**Protein content of synaptosomes from wild-type mouse brain [1-300 of 1803]**

Synaptosomes are sealed nerve-terminal fragments that pinch off when brain tissue is gently homogenized. Here they were purified from mouse brain by differential centrifugation and a sucrose gradient. These are the wild-type controls from a study of mice lacking a conserved helical region (residues 320–340) in the low-complexity domain of TDP-43, an RNA-binding protein whose dysfunction underlies ALS and related neurodegenerative diseases.

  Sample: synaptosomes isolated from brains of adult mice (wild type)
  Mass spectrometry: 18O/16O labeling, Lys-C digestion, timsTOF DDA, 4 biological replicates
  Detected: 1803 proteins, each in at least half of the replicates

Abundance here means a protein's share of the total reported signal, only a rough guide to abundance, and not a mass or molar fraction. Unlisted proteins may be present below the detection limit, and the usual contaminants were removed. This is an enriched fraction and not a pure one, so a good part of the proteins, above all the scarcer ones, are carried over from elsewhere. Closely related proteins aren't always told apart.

Atp1a3 (Sodium/potassium-transporting ATPase subunit alpha-3): 7.3%, annotated in: cell membrane; Sptan1 (Spectrin alpha chain, non-erythrocytic 1): 2.5%, annotated in: cytoplasm and cytoskeleton; Actb (Actin, cytoplasmic 1): 2.4%, annotated in: cytoplasm and cytoskeleton; Tuba1b (Tubulin alpha-1B chain): 1.9%, annotated in: cytoplasm and cytoskeleton; Stxbp1 (Syntaxin-binding protein 1): 1.6%, annotated in: cytoplasm and cytosol; Sptbn1 (Spectrin beta chain, non-erythrocytic 1): 1.5%, annotated in: cytoplasm and cytoskeleton; Atp5f1b (ATP synthase F(1) complex catalytic subunit beta, mitochondrial): 1.4%, annotated in: mitochondrion; Tubb4b (Tubulin beta-4B chain): 1.4%, annotated in: cytoplasm and cytoskeleton; Atp1b1 (Sodium/potassium-transporting ATPase subunit beta-1): 1.3%, annotated in: cell membrane and apical cell membrane; Atp5f1a (ATP synthase F(1) complex subunit alpha, mitochondrial): 1.3%, annotated in: mitochondrion and cell membrane; Aldoa (Fructose-bisphosphate aldolase A): 1.2%, annotated in: cytoplasm and myofibril; Slc25a4 (ADP/ATP translocase 1): 1.2%, annotated in: mitochondrion and membrane; Atp1a2 (Sodium/potassium-transporting ATPase subunit alpha-2): 1.2%, annotated in: membrane and cell membrane; Aco2 (Aconitate hydratase, mitochondrial): 1.2%, annotated in: mitochondrion; Cltc (Clathrin heavy chain 1): 1.1%, annotated in: cytoplasmic vesicle membrane and membrane; Tubb4a (Tubulin beta-4A chain): 1.1%, annotated in: cytoplasm and cytoskeleton; Atp1a1 (Sodium/potassium-transporting ATPase subunit alpha-1): 1%, annotated in: cell membrane and basolateral cell membrane; Nsf (Vesicle-fusing ATPase): 1%, annotated in: cytoplasm; Dnm1 (Dynamin-1): 0.92%, annotated in: cell membrane and membrane; Stx1b (Syntaxin-1B): 0.88%, annotated in: membrane; Hspa8 (Heat shock cognate 71 kDa protein): 0.85%, annotated in: cytoplasm and melanosome; Hk1 (Hexokinase-1): 0.83%, annotated in: mitochondrion and cytoplasm; Gapdh (Glyceraldehyde-3-phosphate dehydrogenase): 0.83%, annotated in: cytoplasm and cytosol; Atp2b2 (Plasma membrane calcium-transporting ATPase 2): 0.81%, annotated in: cell membrane and apical cell membrane; Mbp (Myelin basic protein): 0.78%, annotated in: myelin membrane and cytoplasm; Camk2a (Calcium/calmodulin-dependent protein kinase type II subunit alpha): 0.73%, annotated in: cytoplasm and synapse; Syn1 (Synapsin-1): 0.72%, annotated in: synapse and Golgi; Syt1 (Synaptotagmin-1): 0.7%, annotated in: cytoplasmic vesicle and secretory vesicle membrane; Vdac1 (Non-selective voltage-gated ion channel VDAC1): 0.68%, annotated in: mitochondrion and cell membrane; Ank2 (Ankyrin-2): 0.66%, annotated in: cytoplasm and cytoskeleton.
Cnp (2',3'-cyclic-nucleotide 3'-phosphodiesterase): 0.64%, annotated in: membrane and melanosome; Ckb (Creatine kinase B-type): 0.62%, annotated in: cytoplasm and cytosol; Dpysl2 (Dihydropyrimidinase-related protein 2): 0.59%, annotated in: cytoplasm and cytosol; Slc1a2 (Excitatory amino acid transporter 2): 0.58%, annotated in: cell membrane; Camk2g (Calcium/calmodulin-dependent protein kinase type II subunit gamma): 0.57%, annotated in: sarcoplasmic reticulum membrane; Got2 (Aspartate aminotransferase, mitochondrial): 0.56%, annotated in: mitochondrion and cell membrane; Ncam1 (Neural cell adhesion molecule 1): 0.55%, annotated in: cell membrane; Mdh2 (Malate dehydrogenase, mitochondrial): 0.54%, annotated in: mitochondrion; Hsp90aa1 (Heat shock protein HSP 90-alpha): 0.49%, annotated in: nucleus and cytoplasm; Ywhaz (14-3-3 protein zeta/delta): 0.48%, annotated in: cytoplasm and melanosome; Hspd1 (60 kDa heat shock protein, mitochondrial): 0.47%, annotated in: mitochondrion; Ap2b1 (AP-2 complex subunit beta): 0.42%, annotated in: cell membrane and membrane; Pkm (Pyruvate kinase PKM): 0.42%, annotated in: cytoplasm and nucleus; Atp2b1 (Plasma membrane calcium-transporting ATPase 1): 0.41%, annotated in: cell membrane and basolateral cell membrane; Map2 (Microtubule-associated protein 2): 0.39%, annotated in: cytoplasm and cytoskeleton; Thy1 (Thy-1 membrane glycoprotein): 0.39%, annotated in: cell membrane; Stx1a (Syntaxin-1A): 0.37%, annotated in: cytoplasmic vesicle and secretory vesicle; Septin7 (Septin-7): 0.37%, annotated in: cytoplasm and chromosome; Pgk1 (Phosphoglycerate kinase 1): 0.37%, annotated in: cytoplasm and cytosol; Map1b (Microtubule-associated protein 1B): 0.36%, annotated in: cytoplasm and cytoskeleton; Tubb2a/Tubb2b (Tubulin beta-2A chain): 0.36%, annotated in: cytoplasm and cytoskeleton; Ywhag (14-3-3 protein gamma): 0.35%, annotated in: cytoplasm and cytosol; Gnao1 (Guanine nucleotide-binding protein G(o) subunit alpha): 0.35%, annotated in: cell membrane and membrane; Atp6v0a1 (V-type proton ATPase 116 kDa subunit a 1): 0.35%, annotated in: cytoplasmic vesicle and clathrin-coated vesicle membrane; Slc25a3 (Solute carrier family 25 member 3): 0.35%, annotated in: mitochondrion; Gnai1 (Guanine nucleotide-binding protein G(i) subunit alpha-1): 0.35%, annotated in: nucleus and cytoplasm; Syn2 (Synapsin-2): 0.35%, annotated in: synapse; Ywhae (14-3-3 protein epsilon): 0.34%, annotated in: nucleus and cytoplasm; Cs (Citrate synthase, mitochondrial): 0.33%, annotated in: mitochondrion; Hba (Hemoglobin subunit alpha): 0.32%.
Basp1 (Brain acid soluble protein 1): 0.32%, annotated in: cell membrane and cell projection; Eno1 (Alpha-enolase): 0.31%, annotated in: cytoplasm and cell membrane; Hspa9 (Stress-70 protein, mitochondrial): 0.31%, annotated in: mitochondrion and nucleus; Mdh1 (Malate dehydrogenase, cytoplasmic): 0.31%, annotated in: cytoplasm and cytosol; Gap43 (Neuromodulin): 0.31%, annotated in: cell membrane and cell projection; Ckmt1 (Creatine kinase U-type, mitochondrial): 0.3%, annotated in: mitochondrion; Cntn1 (Contactin-1): 0.3%, annotated in: cell membrane; Myh10 (Myosin-10): 0.3%, annotated in: cell projection and lamellipodium; Bsn (Protein bassoon): 0.3%, annotated in: cytoplasm and presynaptic active zone; Uqcrc2 (Cytochrome b-c1 complex subunit 2, mitochondrial): 0.29%, annotated in: mitochondrion; Vdac2 (Non-selective voltage-gated ion channel VDAC2): 0.29%, annotated in: mitochondrion and membrane; Eno2 (Gamma-enolase): 0.29%, annotated in: cytoplasm and cell membrane; Atp6v1a (V-type proton ATPase catalytic subunit A): 0.29%, annotated in: cytoplasm and cytosol; Atp2a2 (Sarcoplasmic/endoplasmic reticulum calcium ATPase 2): 0.28%, annotated in: endoplasmic reticulum and sarcoplasmic reticulum membrane; Atp6v1e1 (V-type proton ATPase subunit E 1): 0.28%, annotated in: apical cell membrane and cytoplasmic vesicle; Syp (Synaptophysin): 0.28%, annotated in: cytoplasmic vesicle and secretory vesicle; Gdi1 (Rab GDP dissociation inhibitor alpha): 0.28%, annotated in: cytoplasm and Golgi; Slc1a3 (Excitatory amino acid transporter 1): 0.28%, annotated in: cell membrane; Atp5f1c (ATP synthase F(1) complex subunit gamma, mitochondrial): 0.27%, annotated in: mitochondrion; Septin5 (Septin-5): 0.27%, annotated in: cytoplasm and cytoskeleton; Myo5a (Unconventional myosin-Va): 0.27%; Pclo (Protein piccolo): 0.26%, annotated in: presynaptic active zone; Septin11 (Septin-11): 0.26%, annotated in: cytoplasm and cytoskeleton; Cisd1 (CDGSH iron-sulfur domain-containing protein 1): 0.25%, annotated in: mitochondrion; Calm3/Calm2/Calm1/… (Calmodulin-3): 0.25%, annotated in: cytoplasm and cytoskeleton; Gpi (Glucose-6-phosphate isomerase): 0.25%, annotated in: cytoplasm and secreted; Slc6a11 (Sodium- and chloride-dependent GABA transporter 3): 0.25%, annotated in: cell membrane; Sucla2 (Succinate--CoA ligase [ADP-forming] subunit beta, mitochondrial): 0.25%, annotated in: mitochondrion; Rab3a (Ras-related protein Rab-3A): 0.25%, annotated in: cytoplasm and cytosol; Glud1 (Glutamate dehydrogenase 1, mitochondrial): 0.24%, annotated in: mitochondrion and endoplasmic reticulum.
Tuba4a (Tubulin alpha-4A chain): 0.24%, annotated in: cytoplasm and cytoskeleton; Map1a (Microtubule-associated protein 1A): 0.24%, annotated in: cytoplasm and cytoskeleton; Ldhb (L-lactate dehydrogenase B chain): 0.23%, annotated in: cytoplasm and mitochondrion; Dync1h1 (Cytoplasmic dynein 1 heavy chain 1): 0.23%, annotated in: cytoplasm and cytoskeleton; Atp6v1b2 (V-type proton ATPase subunit B, brain isoform): 0.23%, annotated in: apical cell membrane and melanosome; Atp6v0d1 (V-type proton ATPase subunit d 1): 0.23%, annotated in: membrane and lysosome; Ndufs1 (NADH-ubiquinone oxidoreductase 75 kDa subunit, mitochondrial): 0.23%, annotated in: mitochondrion; Glul (Glutamine synthetase): 0.23%, annotated in: cytoplasm and cytosol; Sdha (Succinate dehydrogenase [ubiquinone] flavoprotein subunit, mitochondrial): 0.23%, annotated in: mitochondrion; Idh3a (Isocitrate dehydrogenase [NAD] subunit alpha, mitochondrial): 0.22%, annotated in: mitochondrion; Snap91 (Clathrin coat assembly protein AP180): 0.22%, annotated in: cell membrane and membrane; Hsp90ab1 (Heat shock protein HSP 90-beta): 0.22%, annotated in: cytoplasm and melanosome; Sh3gl2 (Endophilin-A1): 0.22%, annotated in: cytoplasm and membrane; Atp6v0c (V-type proton ATPase 16 kDa proteolipid subunit c): 0.21%, annotated in: cytoplasmic vesicle and clathrin-coated vesicle membrane; Dld (Dihydrolipoyl dehydrogenase, mitochondrial): 0.21%, annotated in: mitochondrion and nucleus; Hbb-b1/Hbb-b2 (Hemoglobin subunit beta-1): 0.21%; Syngap1 (Ras/Rap GTPase-activating protein SynGAP): 0.21%, annotated in: membrane and synapse; Ppia (Peptidyl-prolyl cis-trans isomerase A): 0.21%, annotated in: cytoplasm and secreted; Gpm6a (Neuronal membrane glycoprotein M6-a): 0.2%, annotated in: cell membrane and cell projection; Plec (Plectin): 0.2%, annotated in: cytoplasm and cytoskeleton; Prdx5 (Peroxiredoxin-5, mitochondrial): 0.19%, annotated in: mitochondrion and cytoplasm; Opa1 (Dynamin-like GTPase OPA1, mitochondrial): 0.19%, annotated in: mitochondrion; Plp1 (Myelin proteolipid protein): 0.19%, annotated in: cell membrane and myelin membrane; Cfl1 (Cofilin-1): 0.19%, annotated in: nucleus and cytoplasm; Slc17a7 (Vesicular glutamate transporter 1): 0.19%, annotated in: cytoplasmic vesicle and secretory vesicle; Immt (MICOS complex subunit Mic60): 0.19%, annotated in: mitochondrion; Ap2a1 (AP-2 complex subunit alpha-1): 0.18%, annotated in: cell membrane and membrane; Cycs (Cytochrome c, somatic): 0.18%, annotated in: mitochondrion; Map6 (Microtubule-associated protein 6): 0.17%, annotated in: cytoplasm and cytoskeleton; Gnb1 (Guanine nucleotide-binding protein G(I)/G(S)/G(T) subunit beta-1): 0.17%.
Napb (Beta-soluble NSF attachment protein): 0.17%, annotated in: membrane; Epb41l3 (Band 4.1-like protein 3): 0.17%, annotated in: cytoplasm and cytoskeleton; Tomm70 (Mitochondrial import receptor subunit TOM70): 0.17%, annotated in: mitochondrion; Atp5pb (ATP synthase peripheral stalk subunit b, mitochondrial): 0.17%, annotated in: mitochondrion; Slc25a12 (Electrogenic aspartate/glutamate antiporter SLC25A12, mitochondrial): 0.17%, annotated in: mitochondrion; Palm (Paralemmin-1): 0.17%, annotated in: cell membrane and cell projection; Nefm (Neurofilament medium polypeptide): 0.16%, annotated in: cytoplasm and cytoskeleton; Erc2 (ERC protein 2): 0.16%, annotated in: cytoplasm and synapse; Slc25a22 (Mitochondrial glutamate carrier 1): 0.16%, annotated in: mitochondrion; Ywhab (14-3-3 protein beta/alpha): 0.16%, annotated in: cytoplasm and melanosome; Vsnl1 (Visinin-like protein 1): 0.16%; Pgam1 (Phosphoglycerate mutase 1): 0.16%; Nfasc (Neurofascin): 0.15%, annotated in: cell membrane; Septin3 (Neuronal-specific septin-3): 0.15%, annotated in: cytoplasm and cytoskeleton; Tpi1 (Triosephosphate isomerase): 0.15%, annotated in: cytoplasm; Tubb3 (Tubulin beta-3 chain): 0.15%, annotated in: cytoplasm and cytoskeleton; Slc25a5 (ADP/ATP translocase 2): 0.15%, annotated in: mitochondrion and membrane; Vdac3 (Non-selective voltage-gated ion channel VDAC3): 0.15%, annotated in: mitochondrion and membrane; Uqcrfs1 (Cytochrome b-c1 complex subunit Rieske, mitochondrial): 0.15%, annotated in: mitochondrion; Dlat (Dihydrolipoyllysine-residue acetyltransferase component of pyruvate dehydrogenase complex, mitochondrial): 0.14%, annotated in: mitochondrion; Rtn4 (Reticulon-4): 0.14%, annotated in: endoplasmic reticulum and cell membrane; Mapt (Microtubule-associated protein tau): 0.14%, annotated in: cytoplasm and cytosol; Ap2a2 (AP-2 complex subunit alpha-2): 0.14%, annotated in: cell membrane and membrane; Rtn1 (Reticulon-1): 0.14%, annotated in: endoplasmic reticulum and Golgi; Ppp2r1a (Serine/threonine-protein phosphatase 2A 65 kDa regulatory subunit A alpha isoform): 0.14%, annotated in: cytoplasm and nucleus; Eef1a1 (Elongation factor 1-alpha 1): 0.14%, annotated in: cytoplasm and nucleus; Fh (Fumarate hydratase, mitochondrial): 0.13%, annotated in: mitochondrion and cytoplasm; Acat1 (Acetyl-CoA acetyltransferase, mitochondrial): 0.13%, annotated in: mitochondrion; Slc3a2 (Amino acid transporter heavy chain SLC3A2): 0.13%, annotated in: apical cell membrane and cell membrane; Nefl (Neurofilament light polypeptide): 0.13%, annotated in: cell projection and axon.
Ldha (L-lactate dehydrogenase A chain): 0.13%, annotated in: cytoplasm; Oxct1 (Succinyl-CoA:3-ketoacid coenzyme A transferase 1, mitochondrial): 0.13%, annotated in: mitochondrion; Dmxl2 (DmX-like protein 2): 0.13%, annotated in: cytoplasmic vesicle and secretory vesicle; Cox6c (Cytochrome c oxidase subunit 6C): 0.13%, annotated in: mitochondrion; Uchl1 (Ubiquitin carboxyl-terminal hydrolase isozyme L1): 0.12%, annotated in: cytoplasm and endoplasmic reticulum; Dlg4 (Disks large homolog 4): 0.12%, annotated in: cell membrane and postsynaptic density; Ap2m1 (AP-2 complex subunit mu): 0.12%, annotated in: cell membrane and membrane; Atp1b2 (Sodium/potassium-transporting ATPase subunit beta-2): 0.12%, annotated in: cell membrane; Ppp3ca (Protein phosphatase 3 catalytic subunit alpha): 0.12%, annotated in: cytoplasm and cell membrane; Atp6v1c1 (V-type proton ATPase subunit C 1): 0.12%, annotated in: cytoplasmic vesicle and secretory vesicle; Rtn3 (Reticulon-3): 0.12%, annotated in: endoplasmic reticulum and Golgi; Gpd2 (Glycerol-3-phosphate dehydrogenase, mitochondrial): 0.12%, annotated in: mitochondrion; Ctnna2 (Catenin alpha-2): 0.12%, annotated in: cell membrane and cytoplasm; Atp5pd (ATP synthase peripheral stalk subunit d, mitochondrial): 0.12%, annotated in: mitochondrion; Tufm (Elongation factor Tu, mitochondrial): 0.12%, annotated in: mitochondrion; Septin8 (Septin-8): 0.12%, annotated in: cytoplasm and cytoskeleton; Pdha1 (Pyruvate dehydrogenase E1 component subunit alpha, somatic form, mitochondrial): 0.12%, annotated in: mitochondrion; Dlg2 (Disks large homolog 2): 0.11%, annotated in: cell membrane and postsynaptic density; Atp6v1h (V-type proton ATPase subunit H): 0.11%, annotated in: cytoplasmic vesicle and clathrin-coated vesicle membrane; Alb (Albumin): 0.11%, annotated in: secreted; Atp2b4 (Plasma membrane calcium-transporting ATPase 4): 0.11%, annotated in: membrane and cell projection; Uqcrc1 (Cytochrome b-c1 complex subunit 1, mitochondrial): 0.11%, annotated in: mitochondrion; Napa (Alpha-soluble NSF attachment protein): 0.11%, annotated in: cell membrane; Rac1/Rac2 (Ras-related C3 botulinum toxin substrate 1): 0.11%, annotated in: cell membrane and melanosome; Cadps (Calcium-dependent secretion activator 1): 0.11%, annotated in: synapse and cytoplasmic vesicle; Ndufa4 (Cytochrome c oxidase subunit NDUFA4): 0.11%, annotated in: mitochondrion; Gng2 (Guanine nucleotide-binding protein G(I)/G(S)/G(O) subunit gamma-2): 0.11%, annotated in: cell membrane; Gpm6b (Neuronal membrane glycoprotein M6-b): 0.1%, annotated in: membrane and cell membrane; Dlst (Dihydrolipoyllysine-residue succinyltransferase component of 2-oxoglutarate dehydrogenase complex, mitochondrial): 0.1%, annotated in: mitochondrion and nucleus; Got1 (Aspartate aminotransferase, cytoplasmic): 0.1%, annotated in: cytoplasm.
Gria2 (Glutamate receptor 2): 0.1%, annotated in: cell membrane and postsynaptic cell membrane; Uba52/Rps27a/Ubb/… (Ubiquitin-ribosomal protein eL40 fusion protein): 0.1%, annotated in: cytoplasm and nucleus; Dpp6 (A-type potassium channel modulatory protein DPP6): 0.1%, annotated in: cell membrane; Aak1 (AP2-associated protein kinase 1): 0.1%, annotated in: cell membrane and membrane; Atp5po (ATP synthase peripheral stalk subunit OSCP, mitochondrial): 0.1%, annotated in: mitochondrion; Prkcb (Protein kinase C beta type): 0.1%, annotated in: cytoplasm and nucleus; Homer1 (Homer protein homolog 1): 0.1%, annotated in: cytoplasm and postsynaptic density; Gls (Glutaminase kidney isoform, mitochondrial): 0.1%, annotated in: mitochondrion and cytoplasm; Tkt (Transketolase): 0.099%; Cadm3 (Cell adhesion molecule 3): 0.098%, annotated in: cell membrane and cell junction; Cand1 (Cullin-associated NEDD8-dissociated protein 1): 0.097%, annotated in: cytoplasm and nucleus; Uba1 (Ubiquitin-like modifier-activating enzyme 1): 0.097%, annotated in: cytoplasm and mitochondrion; Dnm1l (Dynamin-1-like protein): 0.097%, annotated in: cytoplasm and cytosol; Aldoc (Fructose-bisphosphate aldolase C): 0.097%; Atp8a1 (Phospholipid-transporting ATPase IA): 0.096%, annotated in: cytoplasmic vesicle and secretory vesicle; Ahcyl1 (S-adenosylhomocysteine hydrolase-like protein 1): 0.094%, annotated in: endoplasmic reticulum and cytoplasm; Ywhaq (14-3-3 protein theta): 0.094%, annotated in: cytoplasm; Hspe1 (10 kDa heat shock protein, mitochondrial): 0.094%, annotated in: mitochondrion; Sod2 (Superoxide dismutase [Mn], mitochondrial): 0.094%, annotated in: mitochondrion; Camk2b (Calcium/calmodulin-dependent protein kinase type II subunit beta): 0.093%, annotated in: cytoplasm and cytoskeleton; Slc12a5 (Solute carrier family 12 member 5): 0.093%, annotated in: cell membrane and cell projection; Pfkm (ATP-dependent 6-phosphofructokinase, muscle type): 0.092%, annotated in: cytoplasm and cell projection; Uqcrb (Cytochrome b-c1 complex subunit 7): 0.091%, annotated in: mitochondrion; Crmp1 (Dihydropyrimidinase-related protein 1): 0.09%, annotated in: cytoplasm and cytoskeleton; Baiap2 (BAR/IMD domain-containing adapter protein 2): 0.089%, annotated in: cytoplasm and membrane; Itpr1 (Inositol 1,4,5-trisphosphate-gated calcium channel ITPR1): 0.089%, annotated in: endoplasmic reticulum and cytoplasmic vesicle; Ndufa10 (NADH dehydrogenase [ubiquinone] 1 alpha subcomplex subunit 10, mitochondrial): 0.088%, annotated in: mitochondrion; Cend1 (Cell cycle exit and neuronal differentiation protein 1): 0.087%, annotated in: membrane; Synj1 (Synaptojanin-1): 0.086%, annotated in: cytoplasm and perinuclear region; Letm1 (Mitochondrial proton/calcium exchanger protein): 0.086%, annotated in: mitochondrion.
Gad2 (Glutamate decarboxylase 2): 0.086%, annotated in: cytoplasm and cytosol; Sv2a (Synaptic vesicle glycoprotein 2A): 0.085%, annotated in: presynapse and cytoplasmic vesicle; Pdhb (Pyruvate dehydrogenase E1 component subunit beta, mitochondrial): 0.084%, annotated in: mitochondrion; Pdia3 (Protein disulfide-isomerase A3): 0.084%, annotated in: endoplasmic reticulum and melanosome; Cyc1 (Cytochrome c1, heme protein, mitochondrial): 0.083%, annotated in: mitochondrion; Abat (4-aminobutyrate aminotransferase, mitochondrial): 0.083%, annotated in: mitochondrion; Epb41l1 (Band 4.1-like protein 1): 0.083%, annotated in: cytoplasm and cytoskeleton; Ina (Alpha-internexin): 0.083%; Srcin1 (SRC kinase signaling inhibitor 1): 0.082%, annotated in: cytoplasm and cytoskeleton; Hspa4 (Heat shock 70 kDa protein 4): 0.082%, annotated in: cytoplasm; Slc6a1 (Sodium- and chloride-dependent GABA transporter 1): 0.082%, annotated in: cell membrane and presynapse; Mtatp8 (ATP synthase F(0) complex subunit 8): 0.081%, annotated in: mitochondrion; Eef2 (Elongation factor 2): 0.079%, annotated in: cytoplasm and nucleus; Ndrg2 (Protein NDRG2): 0.078%, annotated in: cytoplasm and perinuclear region; Slc4a4 (Electrogenic sodium bicarbonate cotransporter 1): 0.078%, annotated in: basolateral cell membrane and cell membrane; Ncam2 (Neural cell adhesion molecule 2): 0.076%, annotated in: cell membrane; Sv2b (Synaptic vesicle glycoprotein 2B): 0.076%, annotated in: cytoplasmic vesicle and secretory vesicle; Cacna2d1 (Voltage-dependent calcium channel subunit alpha-2/delta-1): 0.076%, annotated in: membrane and cell membrane; Ywhah (14-3-3 protein eta): 0.076%, annotated in: cytoplasm; Hsph1 (Heat shock protein 105 kDa): 0.076%, annotated in: cytoplasm and nucleus; Dnm2 (Dynamin-2): 0.076%, annotated in: cytoplasm and cytoskeleton; Slc32a1 (Vesicular inhibitory amino acid transporter): 0.075%, annotated in: cytoplasmic vesicle membrane and presynapse; Ogdh (2-oxoglutarate dehydrogenase complex component E1): 0.075%, annotated in: mitochondrion and nucleus; Rhob (Rho-related GTP-binding protein RhoB): 0.075%, annotated in: late endosome membrane and cell membrane; Pygb (Glycogen phosphorylase, brain form): 0.074%; Tagln3 (Transgelin-3): 0.074%; Napg (Gamma-soluble NSF attachment protein): 0.072%, annotated in: membrane and Golgi; Vcp (Transitional endoplasmic reticulum ATPase): 0.072%, annotated in: cytoplasm and cytosol; Lsamp (Limbic system-associated membrane protein): 0.072%, annotated in: cell membrane; Gprin1 (G protein-regulated inducer of neurite outgrowth 1): 0.072%, annotated in: cell membrane and cell projection.
Rph3a (Rabphilin-3A): 0.072%, annotated in: cytoplasmic vesicle and secretory vesicle; Atp5me (ATP synthase F(0) complex subunit e, mitochondrial): 0.072%, annotated in: mitochondrion; Macf1 (Microtubule-actin cross-linking factor 1, isoforms 1/2/3/4): 0.072%, annotated in: cytoplasm and cytoskeleton; Rab1a (Ras-related protein Rab-1A): 0.071%, annotated in: Golgi and endoplasmic reticulum; Pacsin1 (Protein kinase C and casein kinase substrate in neurons protein 1): 0.07%, annotated in: cytoplasm and cell projection; Marcks (Myristoylated alanine-rich C-kinase substrate): 0.069%, annotated in: cell membrane and cytoplasm; Sdhb (Succinate dehydrogenase [ubiquinone] iron-sulfur subunit, mitochondrial): 0.069%, annotated in: mitochondrion; Ndufv1 (NADH dehydrogenase [ubiquinone] flavoprotein 1, mitochondrial): 0.068%, annotated in: mitochondrion; Glg1 (Golgi apparatus protein 1): 0.067%, annotated in: cell membrane and Golgi; Alcam (CD166 antigen): 0.067%, annotated in: cell membrane and cell projection; Amph (Amphiphysin): 0.067%, annotated in: cytoplasmic vesicle and secretory vesicle; Ndufs2 (NADH dehydrogenase [ubiquinone] iron-sulfur protein 2, mitochondrial): 0.066%, annotated in: mitochondrion; Stip1 (Stress-induced-phosphoprotein 1): 0.066%, annotated in: cytoplasm and nucleus; Ank3 (Ankyrin-3): 0.065%, annotated in: cytoplasm and cytoskeleton; Camk2d (Calcium/calmodulin-dependent protein kinase type II subunit delta): 0.065%, annotated in: cell membrane and sarcolemma; Gnaq (Guanine nucleotide-binding protein G(q) subunit alpha): 0.065%, annotated in: cell membrane and Golgi; Nckap1 (Nck-associated protein 1): 0.065%, annotated in: cell membrane and cell projection; Rab3c (Ras-related protein Rab-3C): 0.064%, annotated in: cell membrane; Scamp1 (Secretory carrier-associated membrane protein 1): 0.064%, annotated in: Golgi and recycling endosome membrane; Suclg1 (Succinate--CoA ligase [ADP/GDP-forming] subunit alpha, mitochondrial): 0.063%, annotated in: mitochondrion; Pfkp (ATP-dependent 6-phosphofructokinase, platelet type): 0.062%, annotated in: cytoplasm; Csrp1 (Cysteine and glycine-rich protein 1): 0.062%, annotated in: nucleus; Slc8a2 (Sodium/calcium exchanger 2): 0.062%, annotated in: cell membrane and basolateral cell membrane; Actn1 (Alpha-actinin-1): 0.062%, annotated in: cytoplasm and cytoskeleton; Snca (Alpha-synuclein): 0.062%, annotated in: cytoplasm and membrane; Dynll2 (Dynein light chain 2, cytoplasmic): 0.062%, annotated in: cytoplasm and cytoskeleton; Atp1a4 (Sodium/potassium-transporting ATPase subunit alpha-4): 0.061%, annotated in: cell membrane; Gstm1/Gstm2 (Glutathione S-transferase Mu 1): 0.061%, annotated in: cytoplasm; Bin1 (Myc box-dependent-interacting protein 1): 0.06%, annotated in: nucleus and cytoplasm; Atp6v1d (V-type proton ATPase subunit D): 0.06%, annotated in: membrane and cytoplasmic vesicle.
Prkaca (cAMP-dependent protein kinase catalytic subunit alpha): 0.06%, annotated in: cytoplasm and cell membrane; Sirpa (Tyrosine-protein phosphatase non-receptor type substrate 1): 0.06%, annotated in: membrane; Cct8 (T-complex protein 1 subunit theta): 0.059%, annotated in: cytoplasm and cytoskeleton; Hspa5 (Endoplasmic reticulum chaperone BiP): 0.059%, annotated in: endoplasmic reticulum and melanosome; Dnm3 (Dynamin-3): 0.059%, annotated in: cytoplasm and cytoskeleton; Grin1 (Glutamate receptor ionotropic, NMDA 1): 0.059%, annotated in: cell membrane and postsynaptic cell membrane; Rab7a (Ras-related protein Rab-7a): 0.059%, annotated in: cytoplasmic vesicle and phagosome membrane; Prkcg (Protein kinase C gamma type): 0.058%, annotated in: cytoplasm and perinuclear region; Idh3g (Isocitrate dehydrogenase [NAD] subunit gamma 1, mitochondrial): 0.058%, annotated in: mitochondrion; Ndufc2 (NADH dehydrogenase [ubiquinone] 1 subunit C2): 0.057%, annotated in: mitochondrion; Qdpr (Dihydropteridine reductase): 0.057%; Cttn (Src substrate cortactin): 0.057%, annotated in: cytoplasm and cytoskeleton; Bdh1 (D-beta-hydroxybutyrate dehydrogenase, mitochondrial): 0.057%, annotated in: mitochondrion; Actr2 (Actin-related protein 2): 0.056%, annotated in: cytoplasm and cytoskeleton; Cyfip2 (Cytoplasmic FMR1-interacting protein 2): 0.056%, annotated in: cytoplasm and nucleus; Gatd3 (Glutamine amidotransferase-like class 1 domain-containing protein 3, mitochondrial): 0.056%, annotated in: mitochondrion; Rab2a (Ras-related protein Rab-2A): 0.056%, annotated in: endoplasmic reticulum and melanosome; Flot2 (Flotillin-2): 0.056%, annotated in: cell membrane and membrane; Dctn1 (Dynactin subunit 1): 0.056%, annotated in: cytoplasm and cytoskeleton; Hspa12a (Heat shock 70 kDa protein 12A): 0.055%, annotated in: cytoplasm and nucleus; Hspa4l (Heat shock 70 kDa protein 4L): 0.055%, annotated in: cytoplasm and nucleus; Slc8a1 (Sodium/calcium exchanger 1): 0.054%, annotated in: cell membrane; Atp6v1g2 (V-type proton ATPase subunit G 2): 0.054%, annotated in: melanosome and cytoplasmic vesicle; Kif5c (Kinesin heavy chain isoform 5C): 0.054%, annotated in: cytoplasm and cytoskeleton; Pi4ka (Phosphatidylinositol 4-kinase alpha): 0.054%, annotated in: cytoplasm and cell membrane; Dnajc6 (Auxilin): 0.053%, annotated in: cytoplasmic vesicle and clathrin-coated vesicle; Septin6 (Septin-6): 0.053%, annotated in: cytoplasm and cytoskeleton; Vps35 (Vacuolar protein sorting-associated protein 35): 0.053%, annotated in: cytoplasm and membrane; Atp5mg (ATP synthase F(0) complex subunit g, mitochondrial): 0.053%, annotated in: mitochondrion; Atp5if1 (ATPase inhibitor, mitochondrial): 0.052%, annotated in: mitochondrion.

The neuronal sodium pump subunit Atp1a3 leads the list, and presynaptic release machinery is prominent, including Stxbp1 (Munc18-1), syntaxin-1A/B, synaptotagmin-1, synapsin-1, Nsf and dynamin-1. Mitochondrial ATP synthase, Slc25a4 and Aco2 are also high because nerve terminals are rich in mitochondria. Myelin proteins (Mbp, Cnp) and the astrocytic transporter Slc1a2 show that myelin and glial membranes co-purify, as is usual for gradient synaptosome preparations. Values are each protein's share of the total measured signal, not absolute amounts.